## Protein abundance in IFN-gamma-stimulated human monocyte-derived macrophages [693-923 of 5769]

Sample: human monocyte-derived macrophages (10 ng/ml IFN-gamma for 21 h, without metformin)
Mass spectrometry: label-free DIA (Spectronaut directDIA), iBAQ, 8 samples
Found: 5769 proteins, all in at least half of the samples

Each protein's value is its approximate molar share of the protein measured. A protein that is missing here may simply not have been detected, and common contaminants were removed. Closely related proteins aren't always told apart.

ATP2A2 (Sarcoplasmic/endoplasmic reticulum calcium ATPase 2): 160 ppm; AKR1B1 (Aldo-keto reductase family 1 member B1): 160 ppm; RPS6KA3 (Ribosomal protein S6 kinase alpha-3): 160 ppm; EIF6 (Eukaryotic translation initiation factor 6): 160 ppm; SLC25A11 (Mitochondrial 2-oxoglutarate/malate carrier protein): 160 ppm; CMPK2 (UMP-CMP kinase 2, mitochondrial): 160 ppm; PLAUR (Urokinase plasminogen activator surface receptor): 160 ppm; UBE2L6 (Ubiquitin/ISG15-conjugating enzyme E2 L6): 160 ppm; KPNB1 (Importin subunit beta-1): 160 ppm; PPA1 (Inorganic pyrophosphatase): 160 ppm; HPRT1 (Hypoxanthine-guanine phosphoribosyltransferase): 160 ppm; RNASET2 (Ribonuclease T2): 160 ppm; DNAJB11 (DnaJ homolog subfamily B member 11): 160 ppm; ACAA2 (3-ketoacyl-CoA thiolase, mitochondrial): 160 ppm; ACAT1 (Acetyl-CoA acetyltransferase, mitochondrial): 160 ppm; CNPY2 (Protein canopy homolog 2): 160 ppm; ATP6V1H (V-type proton ATPase subunit H): 160 ppm; RAB21 (Ras-related protein Rab-21): 160 ppm; RCN1 (Reticulocalbin-1): 160 ppm; CD47 (Leukocyte surface antigen CD47): 160 ppm; CSK (Tyrosine-protein kinase CSK): 160 ppm.
PFKL (ATP-dependent 6-phosphofructokinase, liver type): 150 ppm; KHSRP (Far upstream element-binding protein 2): 150 ppm; DNM2 (Dynamin-2): 150 ppm; PTPN1 (Tyrosine-protein phosphatase non-receptor type 1): 150 ppm; SEC61G (Protein transport protein Sec61 subunit gamma): 150 ppm; RAB1A (Ras-related protein Rab-1A): 150 ppm; DYNLL1 (Dynein light chain 1, cytoplasmic): 150 ppm; NUCB1 (Nucleobindin-1): 150 ppm; XRCC5 (X-ray repair cross-complementing protein 5): 150 ppm; MPP1 (55 kDa erythrocyte membrane protein): 150 ppm; PAK2 (Serine/threonine-protein kinase PAK 2): 150 ppm; DENR (Density-regulated protein): 150 ppm; TMPO (Lamina-associated polypeptide 2, isoforms beta/gamma): 150 ppm; NUTF2 (Nuclear transport factor 2): 150 ppm; HDGF (Hepatoma-derived growth factor): 150 ppm; DUSP3 (Dual specificity protein phosphatase 3): 150 ppm; SNAP23 (Synaptosomal-associated protein 23): 150 ppm; ACLY (ATP-citrate synthase): 150 ppm; RTN4 (Reticulon-4): 150 ppm; CD9 (CD9 antigen): 150 ppm; ANP32B (Acidic leucine-rich nuclear phosphoprotein 32 family member B): 150 ppm.
ARRB1 (Beta-arrestin-1): 150 ppm; SPCS2 (Signal peptidase complex subunit 2): 150 ppm; EIF3F (Eukaryotic translation initiation factor 3 subunit F): 150 ppm; AP2A1 (AP-2 complex subunit alpha-1): 150 ppm; RAB35 (Ras-related protein Rab-35): 150 ppm; PSMD4 (26S proteasome non-ATPase regulatory subunit 4): 140 ppm; UQCRFS1 (Cytochrome b-c1 complex subunit Rieske, mitochondrial): 140 ppm; TAP2 (Antigen peptide transporter 2): 140 ppm; RAB31 (Ras-related protein Rab-31): 140 ppm; PSMC3 (26S proteasome regulatory subunit 6A): 140 ppm; IL18 (Interleukin-18): 140 ppm; ILF3 (Interleukin enhancer-binding factor 3): 140 ppm; COPE (Coatomer subunit epsilon): 140 ppm; CACYBP (Calcyclin-binding protein): 140 ppm; LIMS1 (LIM and senescent cell antigen-like-containing domain protein 1): 140 ppm; SCAMP3 (Secretory carrier-associated membrane protein 3): 140 ppm; IFIT1 (Antiviral innate immune response effector IFIT1): 140 ppm; ACADVL (Very long-chain specific acyl-CoA dehydrogenase, mitochondrial): 140 ppm; ACP1 (Low molecular weight phosphotyrosine protein phosphatase): 140 ppm; DLST (Dihydrolipoyllysine-residue succinyltransferase component of 2-oxoglutarate dehydrogenase complex, mitochondrial): 140 ppm; CES1P1 (Putative inactive carboxylesterase 4): 140 ppm.
NECAP2 (Adaptin ear-binding coat-associated protein 2): 140 ppm; HYOU1 (Hypoxia up-regulated protein 1): 140 ppm; LAMTOR4 (Ragulator complex protein LAMTOR4): 140 ppm; TMEM33 (Transmembrane protein 33): 140 ppm; MAT2A (S-adenosylmethionine synthase isoform type-2): 140 ppm; TXNDC5 (Thioredoxin domain-containing protein 5): 140 ppm; PSMC2 (26S proteasome regulatory subunit 7): 140 ppm; RAB8B (Ras-related protein Rab-8B): 140 ppm; PPIF (Peptidyl-prolyl cis-trans isomerase F, mitochondrial): 140 ppm; DAB2 (Disabled homolog 2): 140 ppm; CLTB (Clathrin light chain B): 140 ppm; GLO1 (Lactoylglutathione lyase): 140 ppm; KARS1 (Lysine--tRNA ligase): 140 ppm; ALOX5AP (Arachidonate 5-lipoxygenase-activating protein): 140 ppm; MYO1F (Unconventional myosin-If): 140 ppm; NRAS (GTPase NRas): 140 ppm; RPS5 (Small ribosomal subunit protein uS7): 140 ppm; ELAVL1 (ELAV-like protein 1): 140 ppm; G3BP1 (Ras GTPase-activating protein-binding protein 1): 140 ppm; HNRNPH3 (Heterogeneous nuclear ribonucleoprotein H3): 140 ppm; RSU1 (Ras suppressor protein 1): 140 ppm.
MYOF (Myoferlin): 140 ppm; MTCH2 (Mitochondrial carrier homolog 2): 140 ppm; WASF2 (Actin-binding protein WASF2): 130 ppm; SPCS3 (Signal peptidase complex subunit 3): 130 ppm; ATP1B3 (Sodium/potassium-transporting ATPase subunit beta-3): 130 ppm; VAMP3 (Vesicle-associated membrane protein 3): 130 ppm; SYNGR2 (Synaptogyrin-2): 130 ppm; SNRPF (Small nuclear ribonucleoprotein F): 130 ppm; RAP1A (Ras-related protein Rap-1A): 130 ppm; PICALM (Phosphatidylinositol-binding clathrin assembly protein): 130 ppm; SDCBP (Syntenin-1): 130 ppm; ADA (Adenosine deaminase): 130 ppm; CYC1 (Cytochrome c1, heme protein, mitochondrial): 130 ppm; PSMD11 (26S proteasome non-ATPase regulatory subunit 11): 130 ppm; EIF2S3 (Eukaryotic translation initiation factor 2 subunit 3): 130 ppm; PTMS (Parathymosin): 130 ppm; NAP1L1 (Nucleosome assembly protein 1-like 1): 130 ppm; SCARB2 (Lysosome membrane protein 2): 130 ppm; NARS1 (Asparagine--tRNA ligase, cytoplasmic): 130 ppm; SRP9 (Signal recognition particle 9 kDa protein): 130 ppm; HNRNPUL2 (Heterogeneous nuclear ribonucleoprotein U-like protein 2): 130 ppm.
ALYREF (THO complex subunit 4): 130 ppm; TXNL1 (Thioredoxin-like protein 1): 130 ppm; NAGA (Alpha-N-acetylgalactosaminidase): 130 ppm; HSPA4 (Heat shock 70 kDa protein 4): 130 ppm; RAP2B (Ras-related protein Rap-2b): 130 ppm; SLC39A8 (Metal cation symporter ZIP8): 130 ppm; FUBP1 (Far upstream element-binding protein 1): 130 ppm; CREG1 (Protein CREG1): 130 ppm; H2AC21 (Histone H2A type 2-B): 130 ppm; SIGLEC1 (Sialoadhesin): 130 ppm; RARS1 (Arginine--tRNA ligase, cytoplasmic): 130 ppm; DHRS7 (Dehydrogenase/reductase SDR family member 7): 130 ppm; DLD (Dihydrolipoyl dehydrogenase, mitochondrial): 130 ppm; HNMT (Histamine N-methyltransferase): 130 ppm; STAB1 (Stabilin-1): 130 ppm; CYB5B (Cytochrome b5 type B): 130 ppm; BOLA2 (BolA-like protein 2): 130 ppm; BID (BH3-interacting domain death agonist): 130 ppm; PDHB (Pyruvate dehydrogenase E1 component subunit beta, mitochondrial): 130 ppm; VCL (Vinculin): 130 ppm; COPA (Coatomer subunit alpha): 130 ppm.
CBR3 (Carbonyl reductase [NADPH] 3): 120 ppm; SEPTIN7 (Septin-7): 120 ppm; HADH (Hydroxyacyl-coenzyme A dehydrogenase, mitochondrial): 120 ppm; RAB3D (Ras-related protein Rab-3D): 120 ppm; ADPGK (ADP-dependent glucokinase): 120 ppm; ILK (Scaffold protein ILK): 120 ppm; AP1B1 (AP-1 complex subunit beta-1): 120 ppm; FASN (Fatty acid synthase): 120 ppm; SRP14 (Signal recognition particle 14 kDa protein): 120 ppm; PDAP1 (28 kDa heat- and acid-stable phosphoprotein): 120 ppm; PSMD3 (26S proteasome non-ATPase regulatory subunit 3): 120 ppm; NIBAN2 (Protein Niban 2): 120 ppm; MX2 (Interferon-induced GTP-binding protein Mx2): 120 ppm; NUDT5 (ADP-sugar pyrophosphatase): 120 ppm; GET3 (ATPase GET3): 120 ppm; PSMD6 (26S proteasome non-ATPase regulatory subunit 6): 120 ppm; PCK2 (Phosphoenolpyruvate carboxykinase [GTP], mitochondrial): 120 ppm; PSMB10 (Proteasome subunit beta type-10): 120 ppm; PFDN5 (Prefoldin subunit 5): 120 ppm; SIRPA (Tyrosine-protein phosphatase non-receptor type substrate 1): 120 ppm; SCP2 (Sterol carrier protein 2): 120 ppm.
ACAA1 (3-ketoacyl-CoA thiolase, peroxisomal): 120 ppm; ACTR1A (Alpha-centractin): 120 ppm; FTH1 (Ferritin heavy chain): 120 ppm; GCH1 (GTP cyclohydrolase 1): 120 ppm; ACP2 (Lysosomal acid phosphatase): 120 ppm; SARNP (SAP domain-containing ribonucleoprotein): 120 ppm; SDHA (Succinate dehydrogenase [ubiquinone] flavoprotein subunit, mitochondrial): 120 ppm; CMPK1 (UMP-CMP kinase): 120 ppm; CRIP1 (Cysteine-rich protein 1): 120 ppm; HMGA1 (High mobility group protein HMG-I/HMG-Y): 120 ppm; TNFAIP8 (Tumor necrosis factor alpha-induced protein 8): 120 ppm; MLEC (Malectin): 120 ppm; FH (Fumarate hydratase, mitochondrial): 120 ppm; VPS29 (Vacuolar protein sorting-associated protein 29): 120 ppm; PPP1CA (Serine/threonine-protein phosphatase PP1-alpha catalytic subunit): 120 ppm; GDI1 (Rab GDP dissociation inhibitor alpha): 110 ppm; GPD2 (Glycerol-3-phosphate dehydrogenase, mitochondrial): 110 ppm; COPB1 (Coatomer subunit beta): 110 ppm; IMPDH2 (Inosine-5'-monophosphate dehydrogenase 2): 110 ppm; PDHA1 (Pyruvate dehydrogenase E1 component subunit alpha, somatic form, mitochondrial): 110 ppm; CHMP4B (Charged multivesicular body protein 4b): 110 ppm.
AIMP1 (Aminoacyl tRNA synthase complex-interacting multifunctional protein 1): 110 ppm; SEC61A1 (Protein transport protein Sec61 subunit alpha isoform 1): 110 ppm; GNAI3 (Guanine nucleotide-binding protein G(i) subunit alpha-3): 110 ppm; C5AR1 (C5a anaphylatoxin chemotactic receptor 1): 110 ppm; ACADM (Medium-chain specific acyl-CoA dehydrogenase, mitochondrial): 110 ppm; CAST (Calpastatin): 110 ppm; CPPED1 (Serine/threonine-protein phosphatase CPPED1): 110 ppm; QKI (KH domain-containing RNA-binding protein QKI): 110 ppm; ASPH (Aspartyl/asparaginyl beta-hydroxylase): 110 ppm; EZR (Ezrin): 110 ppm; CYFIP1 (Cytoplasmic FMR1-interacting protein 1): 110 ppm; CSRP1 (Cysteine and glycine-rich protein 1): 110 ppm; ATIC (Bifunctional purine biosynthesis protein ATIC): 110 ppm; PML (Protein PML): 110 ppm; EIF3I (Eukaryotic translation initiation factor 3 subunit I): 110 ppm; PSMC1 (26S proteasome regulatory subunit 4): 110 ppm; AP2A2 (AP-2 complex subunit alpha-2): 110 ppm; CNN2 (Calponin-2): 110 ppm; RP2 (Protein XRP2): 110 ppm; SNX5 (Sorting nexin-5): 110 ppm; SEPTIN11 (Septin-11): 110 ppm.
NSF (Vesicle-fusing ATPase): 110 ppm; STMN1 (Stathmin): 110 ppm; DNAJC3 (DnaJ homolog subfamily C member 3): 110 ppm; PACSIN2 (Protein kinase C and casein kinase substrate in neurons protein 2): 110 ppm; GNA13 (Guanine nucleotide-binding protein subunit alpha-13): 110 ppm; MRC1 (Macrophage mannose receptor 1): 110 ppm; GMFB (Glia maturation factor beta): 110 ppm; LRPAP1 (Alpha-2-macroglobulin receptor-associated protein): 110 ppm; SUCLG1 (Succinate--CoA ligase [ADP/GDP-forming] subunit alpha, mitochondrial): 110 ppm; AGPAT3 (1-acyl-sn-glycerol-3-phosphate acyltransferase gamma): 110 ppm; CXCL9 (C-X-C motif chemokine 9): 110 ppm; IDH3A (Isocitrate dehydrogenase [NAD] subunit alpha, mitochondrial): 110 ppm; CD38 (ADP-ribosyl cyclase/cyclic ADP-ribose hydrolase 1): 110 ppm; SEPTIN9 (Septin-9): 110 ppm; NDUFB10 (NADH dehydrogenase [ubiquinone] 1 beta subcomplex subunit 10): 110 ppm; PSMC4 (26S proteasome regulatory subunit 6B): 100 ppm; HNRNPH2 (Heterogeneous nuclear ribonucleoprotein H2): 100 ppm; LRRC25 (Leucine-rich repeat-containing protein 25): 100 ppm; SEC61B (Protein transport protein Sec61 subunit beta): 100 ppm; ACOT9 (Acyl-coenzyme A thioesterase 9, mitochondrial): 100 ppm; DAZAP1 (DAZ-associated protein 1): 100 ppm.
LCP2 (Lymphocyte cytosolic protein 2): 100 ppm; SNRNP70 (U1 small nuclear ribonucleoprotein 70 kDa): 100 ppm; HNRNPAB (Heterogeneous nuclear ribonucleoprotein A/B): 100 ppm; CAPN2 (Calpain-2 catalytic subunit): 100 ppm; CKB (Creatine kinase B-type): 100 ppm; TFG (Protein TFG): 100 ppm; SKP1 (S-phase kinase-associated protein 1): 100 ppm; ERAP1 (Endoplasmic reticulum aminopeptidase 1): 100 ppm; TMED5 (Transmembrane emp24 domain-containing protein 5): 100 ppm; KHDRBS1 (KH domain-containing, RNA-binding, signal transduction-associated protein 1): 100 ppm; RPL37A (Large ribosomal subunit protein eL43): 100 ppm; RTCB (RNA-splicing ligase RtcB homolog): 100 ppm; SRSF9 (Serine/arginine-rich splicing factor 9): 100 ppm; U2AF1 (Splicing factor U2AF 35 kDa subunit): 100 ppm; APEH (Acylamino-acid-releasing enzyme): 100 ppm; DYNC1H1 (Cytoplasmic dynein 1 heavy chain 1): 99 ppm; RBM14 (RNA-binding protein 14): 99 ppm; GALK1 (Galactokinase): 99 ppm; LETM1 (Mitochondrial proton/calcium exchanger protein): 98 ppm; MOB1A (MOB kinase activator 1A): 98 ppm; NNT (NAD(P) transhydrogenase, mitochondrial): 98 ppm.